Protein BRE4 (BRE4), Saccharomyces cerevisiae [Q07660]

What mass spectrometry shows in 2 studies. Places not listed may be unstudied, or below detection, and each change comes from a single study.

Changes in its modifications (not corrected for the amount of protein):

S22 phosphorylation (Q07660): nitrogen starvation vs exponential growth, wild type, in Saccharomyces cerevisiae wild-type cells grown in synthetic dextrose complete medium: 7.6x lower (n=6)
S28 phosphorylation (Q07660): nitrogen starvation vs exponential growth, wild type, in Saccharomyces cerevisiae wild-type cells grown in synthetic dextrose complete medium: 2.4x lower (n=6)
S433 phosphorylation (Q07660): rapamycin for 1 h vs untreated, in npr1 deletion cells, in Saccharomyces cerevisiae cells grown in synthetic dextrose complete medium: 1.6x higher (n=3)
S9 phosphorylation (Q07660): rapamycin for 1 h vs untreated, in npr1 deletion cells, in Saccharomyces cerevisiae cells grown in synthetic dextrose complete medium: 2.8x higher (n=3)